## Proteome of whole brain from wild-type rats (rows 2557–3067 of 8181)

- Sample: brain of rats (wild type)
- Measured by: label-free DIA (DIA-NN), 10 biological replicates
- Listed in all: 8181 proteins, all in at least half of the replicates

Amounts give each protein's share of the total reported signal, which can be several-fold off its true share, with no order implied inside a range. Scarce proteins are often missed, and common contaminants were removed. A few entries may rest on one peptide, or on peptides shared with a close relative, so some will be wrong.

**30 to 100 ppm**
- Aarsd1 [Q5XI97]
- Abcc4 [F1M3J4]
- Abcd3 [P16970]
- Abcf3 [Q66H39]
- Acaa1a [P21775]
- Acot13 [D3ZA93]
- Actn4 [Q9QXQ0]
- Adam10 [Q10743]
- Adcy9 [M0R5U4]
- Afdn [O35889]
- Agps [F1M9Q8]
- Agt [P01015]
- Akt1s1 [D3ZH75]
- Akt3 [Q63484]
- Alad [P06214]
- Amer2 [A0A0G2JWK6]
- Ampd3 [O09178]
- Aplp2 [P15943]
- Arfgap3 [Q4KLN7]
- Arfip2 [Q6AY65]
- Arhgap23 [F1M2D4]
- Arhgap35 [P81128]
- Arhgap5 [A0A0G2K7N9]
- Arhgef17 [A0A0G2JXT9]
- Arl1 [P61212]
- Arl6 [B1WC73]
- Asph [A0A0G2K2B5]
- Atg9a [Q5FWU3]
- Atp6v0c [P63081]
- Atp9a [M0R6E0]
- Bag5 [Q5QJC9]
- Baiap3 [F1LVS1]
- Bckdha [P11960]
- Bcr [F1LXF1]
- Bltp1 [A0A096MJT6]
- Brsk2 [D3ZML2]
- Btf3 [Q5U3Y8]
- Bzw1 [Q6P7P5]
- C1qtnf4 [F7EUJ8]
- Cacng8 [Q8VHW5]
- Camsap3 [D3ZXQ2]
- Carmil2 [D3ZC15]
- Cbx5 [B2RYU7]
- Ccdc22 [P86182]
- Ccdc25 [D4AAU6]
- Ccdc51 [Q5PPN7]
- Ccdc88a [D3ZYD7]
- Cd151 [Q9QZA6]
- Celf1 [Q4QQT3]
- Chchd10 [Q63ZY8]
- Chd6 [D3ZA12]
- Chmp3 [Q8CGS4]
- Chmp7 [D4A7H9]
- Ciapin1 [Q5XID1]
- Ckap4 [D3ZH41]
- Clpb [Q9WTT2]
- Clvs1 [A6JFQ6]
- Clybl [Q5I0K3]
- Cnnm2 [Q5U2P1]
- Coa3 [D3Z9I1]
- Coasy [Q5XIA5]
- Cog1 [F1LND1]
- Comtd1 [D3ZM21]
- Cope [G3V8Q1]
- Coq6 [Q68FU7]
- Cpne1 [D4A1R8]
- Cpt1a [P32198]
- Cryz [Q6AYT0]
- Cryzl1 [Q5XI39]
- Csad [Q64611]
- Csnk1a1 [P97633]
- Cstf2 [A0A0G2JWP1]
- Cstf3 [F1M4W7]
- Cul4a [B2RYJ3]
- Ddx3y [A0A0G2K9N3]
- Derpc [B2RYL1]
- Dgkg [P49620]
- Dgkh [D3ZSZ6]
- Dgkz [O08560]
- Dis3l2 [D3ZIL9]
- Dnph1 [O35820]
- Dock3 [F1M4N6]
- Dock9 [Q63603]
- Dpm1 [D4A8N1]
- Dpp8 [D3ZHQ1]
- Eef1e1 [B2RYN3]
- Efr3b [F1LTW9]
- Eftud2 [F1LM66]
- Ei24 [Q4KM77]
- Eif3h [Q6P9U8]
- Eif4g2 [F1LN59]
- Elmo2 [G3V982]
- Elp2 [Q496Z0]
- Emd [Q63190]
- Ermp1 [Q6UPR8]
- Ero1a [Q8R4A1]
- Exoc1 [A0A0G2K2V5]
- Exoc2 [O54921]
- Fam131b [F8WFH6]
- Fam136a [B0BN94]
- Fam241b [M0R549]
- Fam98a [Q5FWT1]
- Fcsk [A0A0G2JVI4]
- Fkbp1b [P97534]
- Fmn2 [A0A0G2JZ27]
- Fmnl2 [A0A0G2K132]
- Fn3k [D3ZZU8]
- Fnbp1l [Q2HWF0]
- Fry [A0A0G2K749]
- Fryl [D3ZQY4]
- Gabbr1 [Q9Z0U4]
- Gfod1 [D3ZR63]
- Gfus [G3V762]
- Gipc1 [Q9Z254]
- Git2 [Q66H91]
- Gmds [Q3MHS7]
- Gmppb [D4A746]
- Gnal [P38406]
- Gnpda2 [B5DEZ6]
- Gtf2ird1 [A0A0G2JVV8]
- Gucy1a1 [P19686]
- Gucy1b1 [P20595]
- Hax1 [Q7TSE9]
- Hdac6 [A0A0G2QC41]
- Hebp2 [D3ZHC4]
- Hexa [Q641X3]
- Hist2h2ab [D3ZWE0]
- Hsd17b8 [Q6MGB5]
- Hycc2 [Q4V7D4]
- Iglon5 [F1LVR0]
- Il36a [D4A1I2]
- Impdh2 [E9PU28]
- Ipo9 [D4A857]
- Kcnc3 [Q811T3]
- Kcnd2 [Q63881]
- Kcnma1 [Q62976]
- Khdrbs3 [F1LMN8]
- Kirrel3 [A0A0G2K5L4]
- Lactb [D3ZFJ6]
- Lactb2 [Q561R9]
- Lama2 [F1M614]
- Lama5 [F1MAN8]
- Lamp2 [P17046]
- Larp1 [F1M062]
- Lars1 [Q5PPJ6]
- Lars2 [A0A0G2K9E5]
- Lims1 [C0KUC5]
- Lmo7 [A0A0G2K8R3]
- Lpp [Q5XI07]
- Lsm3 [D4A7U6]
- Lsm7 [D4A2D8]
- Lyrm1 [B2RYU8]
- M0RBS7
- Map7d2 [D4A4L4]
- Mblac2 [D4A249]
- Mcrip1 [B0BN72]
- Mdp1 [D4A4U3]
- Me2 [A0A0G2K502]
- Mecr [Q9Z311]
- Mff [A0A0G2KAL9]
- Micu3 [A0A8I6A2H6]
- Mkln1 [Q99PV3]
- Mlc1 [D4ABB2]
- Mlycd [Q920F5]
- Mob2 [D3ZLX3]
- Mob4 [Q9QYW3]
- Mogs [O88941]
- Mpdu1 [D3Z865]
- Mrpl12 [D3ZXF9]
- Mrpl4 [D4A131]
- Mrpl45 [D4A104]
- Msi2 [F1LWE6]
- Mtcl3 [D4A0A1]
- Mtdh [Q9Z1W6]
- Mtmr12 [Q5FVM6]
- Mtor [P42346]
- Napepld [Q769K2]
- Nherf2 [G3V6D9]
- Niban2 [B4F7E8]
- Nos1 [P29476]
- Nqo1 [P05982]
- Nr2f1 [F2Z3S9]
- Nrn1 [O08957]
- Nt5e [P21588]
- Ntrk2 [Q63604]
- Nudcd2 [Q5M823]
- Nudt16 [G3V7P6]
- Omp [P08523]
- Osbpl1a [Q8K4M9]
- Otud6b [D3ZGY2]
- Pafah1b3 [O35263]
- Pam16 [D3ZZV1]
- Pbdc1 [G3V6C3]
- Pcnx3 [D3ZSQ1]
- Pde6d [D3ZRD3]
- Pdia4 [G3V6T7]
- Pdlim5 [Q62920]
- Pef1 [Q641Z8]
- Pex19 [Q9QYU1]
- Pfdn4 [M0R5N4]
- Pgam2 [P16290]
- Phkb [A0A0G2K9C8]
- Pick1 [Q9EP80]
- Pitrm1 [A0A0G2K6D5]
- Plbd2 [Q4QQW8]
- Pld2 [P70498]
- Plxnb2 [D3ZQ57]
- Pmch [P14200]
- Pmm1 [Q5RK25]
- Ppm1b [Q99ND8]
- Ppp2r5c [D4A1A5]
- Prelp [Q9EQP5]
- Prex1 [D3ZS72]
- Prkra [G3V7J2]
- Prpf4 [D4A7J8]
- Psmd9 [Q9WTV5]
- Ptges2 [D4AE56]
- Ptgr3 [D4A264]
- Purg [D3ZYS1]
- Pycr2 [Q6AY23]
- Rabep1 [O35550]
- Rabif [Q08326]
- Ralgapb [P86410]
- Ralyl [D3ZW44]
- Rapgef4 [F1LQ26]
- Rbbp4 [B5DFB2]
- Rbbp9 [O88350]
- Rbks [D3ZVU4]
- Rbm17 [Q6AY02]
- Rnf11l1 [A0A0G2JZP9]
- Rnmt [Q5U2U7]
- Rp2 [D3ZTJ0]
- Rpl36 [P39032]
- Rras2 [Q5BJU0]
- Rsu1 [D4A8F2]
- Rundc3a [F1LRZ9]
- Rwdd1 [Q99ND9]
- S100a4 [P05942]
- Sap18 [G3V7F6]
- Sardh [Q64380]
- Sarnp [Q498U4]
- Sbds [Q5RK30]
- Scfd2 [Q5U2R9]
- Scoc [Q5RJZ6]
- Scrg1 [Q9Z0K6]
- Scyl1 [Q5M9F8]
- Sdhc [Q641Z9]
- Serpinb6a [Q6P9U0]
- Sf3a1 [D3ZQM0]
- Sf3a2 [Q6AXT8]
- Sh3kbp1 [Q925Q9]
- Shisa7 [D3ZPJ0]
- Shmt2 [Q5U3Z7]
- Sipa1l2 [F1M8G8]
- Slc15a2 [Q63424]
- Slc24a4 [A0A0G2K3S9]
- Slc25a10 [O89035]
- Slc38a2 [Q9JHE5]
- Slc44a2 [B4F795]
- Slc4a1 [P23562]
- Slc4a7 [Q9R1N3]
- Smc3 [D4A1B9]
- Smu1 [Q99M63]
- Snrpd3 [M0R907]
- Snrpe [D3ZSP1]
- Snx4 [E9PU13]
- Spcs1 [D3ZFK5]
- Specc1 [A0A0G2K5D7]
- Speg [Q63638]
- Spock2 [A0A0G2K946]
- Spryd4 [Q4FZT8]
- Srpk2 [A0A0G2JX62]
- Srsf11 [A0A0G2QC38]
- Stoml2 [Q4FZT0]
- Strn3 [P58405]
- Tacc2 [D3ZXK3]
- Tamm41 [D3ZKT0]
- Tbc1d1 [D4AC16]
- Tbc1d24 [A0A0G2K5B0]
- Tbcd [F1M1D5]
- Tbcel [Q5PQJ7]
- Tcea1 [Q4KLL0]
- Tceal5 [M0RDJ7]
- Tdrkh [G3V8T7]
- Tfrc [Q99376]
- Tial1 [Q5BJN3]
- Tmem132e [A0A096MJF9]
- Tmem33 [Q9Z142]
- Tmt1a [Q3KRE2]
- Tnks1bp1 [D3ZF26]
- Top1 [Q9WUL0]
- Trappc4 [Q69BT7]
- Trim9 [Q91ZY8]
- Tsfm [Q9QYU2]
- Tsg101 [Q6IRE4]
- Ttc39c [Q0VGK2]
- Tubgcp4 [D3ZVR0]
- Ube2b [P63149]
- Ube2f [Q5U203]
- Ube2q1 [B2GV55]
- Ubfd1 [G3V8E4]
- Ufsp2 [Q5XIB4]
- Upf1 [A0A0U1RS25]
- Utrn [G3V7L1]
- Vac14 [Q80W92]
- Vps13c [D4A4K4]
- Vps53 [D3ZPE5]
- Wasl [O08816]
- Wwc3 [M0R8P6]
- ZNF418 [D3ZVT0]
- Znrd2 [D3ZG88]

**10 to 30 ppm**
- Abcf1 [Q6MG08]
- Abt1 [Q4KLM5]
- Ada [Q920P6]
- Adcy1 [D4A3N4]
- Adcy2 [P26769]
- Agap1 [A0A0G2K847]
- Agfg2 [A0A0G2K7G2]
- Agpat3 [G3V648]
- Aida [B1WBV1]
- Akap2 [Q5U301]
- Apbb1 [P46933]
- Apmap [Q7TP48]
- Arfgef1 [D4A631]
- Armcx3 [Q5XID7]
- Asap2 [A0A0G2K808]
- Atp2a3 [P18596]
- Babam1 [Q5XIJ6]
- Bag2 [F1LQH9]
- Bag6 [Q6MG49]
- Bcam [Q9ESS6]
- Bcs1l [Q5XIM0]
- Bnip3 [Q9ET45]
- Bola1 [Q06C60]
- Bri3bp [Q5U3Z5]
- C13h1orf21 [D3ZU88]
- Cab39l [Q5XIJ7]
- Cad [D4A8A0]
- Caskin2 [D4A9T0]
- Ccdc127 [Q6PEB9]
- Cdc26 [Q6YDN7]
- Cdh20 [Q5DWV1]
- Celf5 [D4A8V0]
- Cept1 [Q6AXM5]
- Chn1 [A0A140TAJ1]
- Clcn3 [P51792]
- Clmn [D4A626]
- Clpx [Q5U2U0]
- Cmas [Q5M963]
- Col18a1 [F1LR02]
- Col6a2 [F1LNH3]
- Commd2 [D3ZLN7]
- Commd8 [B0K015]
- Copz1 [D4A8T3]
- Coq10a [A0A0G2JYY6]
- Coro2a [A0A0G2QC56]
- Crabp1 [P62966]
- Crocc [F1M6Q2]
- Csnk1g3 [Q62763]
- Cth [P18757]
- Cyld [Q66H62]
- D2hgdh [P84850]
- Dab2ip [Q6P730]
- Dcun1d1 [A0A0G2K8D6]
- Dgki [F1MAB7]
- Dhrs4 [Q8VID1]
- Dhx29 [D3ZHW0]
- Dip2a [A0A0G2KB74]
- Doc2a [P70611]
- Edf1 [P69736]
- Eif2s2 [Q6P685]
- Eif3i [B0BNA7]
- Eif3k [A0A0G2JU77]
- Eipr1 [Q5PPK9]
- Epb41l3 [Q9JMB3]
- Exoc7 [O54922]
- F7FA68
- Fads1 [Q920R3]
- Faf1 [Q924K2]
- Fat1 [A0A0G2K5L1]
- Fbxo41 [D3ZT20]
- Fkbp8 [Q3B7U9]
- Fnip1 [F1LUD4]
- Fxn [D3ZYW7]
- Gba1 [B2RYC9]
- Glyr1 [Q5RKH0]
- Gmppa [Q5XIC1]
- Gmpr2 [A0A0G2JX25]
- Grm5 [P31424]
- Hap1 [P54256]
- Hecw2 [D4ADD3]
- Hip1 [G3V8Y8]
- Hk3 [P27926]
- Hsd17b7 [Q62904]
- Hyi [F1LZJ4]
- Ide [P35559]
- Idi1 [O35760]
- Igbp1 [O08836]
- Igg-2a [P20760]
- Itgav [A0A0G2JVZ6]
- Josd2 [D4AD44]
- Katnb1 [Q4VFZ4]
- Kif16b [A0A0G2K6V6]
- Lbh [A0A0G2KAD4]
- Litaf [P0C0T0]
- Lnpep [P97629]
- Lpgat1 [F1LTX8]
- Lsm4 [D4A2C6]
- Lsm6 [D3ZG07]
- Lypla1 [P70470]
- Lzts3 [G3V8V8]
- Maged2 [Q3B7U1]
- Magi3 [Q9JK71]
- Mbnl2 [F2Z3T4]
- Mrpl54 [D3Z9K2]
- Mtap [A0A0G2K583]
- Mtmr9 [Q5XIN4]
- Mydgf [M0R3V4]
- Nab2 [D4A4F4]
- Nck2 [D4A3M8]
- Ndufaf5 [B2GV71]
- Nop56 [Q4KLK7]
- Nrxn2 [Q63376]
- Nt5c3a [B2GUX5]
- Osbpl8 [A0A0G2JXN8]
- Otud7b [D3ZH40]
- Pabpn1 [G3V7Z8]
- Paip1 [A0A0G2JVP5]
- Palm2 [A0A096MIZ1]
- Parp1 [P27008]
- Parvb [D3ZKG5]
- Pde1c [Q63421]
- Pgbd5 [D3ZSZ4]
- Pggt1b [P53610]
- Phaf1 [O08654]
- Pi4k2a [Q99M64]
- Pir [Q5M827]
- Pkn1 [Q63433]
- Plcg1 [P10686]
- Plxnc1 [D4A7M0]
- Pnn [D3ZAY8]
- Polr2j [D3ZQI0]
- Pomgnt2 [Q5NDF0]
- Ppfia1 [A0A0G2K3L9]
- Ppp1r14a [Q99MC0]
- Ppp2r5a [D3ZDI7]
- Ppp6c [Q64620]
- Prmt8 [F1LWG2]
- Prx [Q63425]
- Pten [O54857]
- Ptp4a1 [Q78EG7]
- Ptpn5 [P35234]
- Rad54l2 [D3ZV87]
- Raly [E9PTI6]
- Rdh14 [D3ZUY0]
- Renbp [P51607]
- Rftn2 [D3ZII1]
- Rps6ka5 [A0A0G2K366]
- Rptor [D3ZDU2]
- Rraga [Q63486]
- S100a6 [P05964]
- Scn3b [Q9JK00]
- Sdcbp [Q9JI92]
- Sec61a2 [D3ZEH3]
- Sf1 [F1LSC3]
- Sh2d5 [D3ZWT6]
- Shtn1 [A0MZ67]
- Sirt3 [C6ZII9]
- Slc39a10 [D4A517]
- Slc4a4 [Q9JI66]
- Slirp [D4A4W6]
- Smdt1 [D4A7Y9]
- Smpd3 [O35049]
- Smpdl3b [Q4V7D9]
- Snrnp200 [F1LNJ2]
- Sos1 [D4A3T0]
- Srp54 [Q6AYB5]
- Srsf4 [G3V798]
- Ssbp1 [P28042]
- Stk25 [Q6V9V9]
- Surf1 [Q9QXU2]
- Sv2c [Q9Z2I6]
- Synrg [Q9JKC9]
- Syt3 [P40748]
- Tanc2 [F1LTE0]
- Tbc1d17 [B1H264]
- Tesc [D3ZTN1]
- Tm9sf3 [D3ZUD8]
- Tmem109 [Q6AYQ4]
- Tmem263 [B2RZ08]
- Tmem43 [Q5XIP9]
- Tmem9b [F1LQ83]
- Tomm34 [Q3KRD5]
- Tomm5 [A0A1B0GWY3]
- Trappc5 [B0BNE3]
- Trappc9 [D3ZJK6]
- Trir [D3ZGR7]
- Trnt1 [Q4VBH2]
- Tstd3 [G3V8W9]
- Txnl4a [D3ZSW5]
- Txnrd2 [A0A0G2K6E2]
- Ubxn6 [A0A0G2K012]
- Usp24 [F1LSM0]
- Usp46 [F1M625]
- Vps39 [A0A0G2KA50]
- Wdr77 [Q4QR85]
- Wnk2 [A0A0G2KAS8]
- Yif1b [Q6PEC3]
- Zdhhc17 [E9PTT0]
- Zranb2 [O35986]
- Zzef1 [D3ZG78]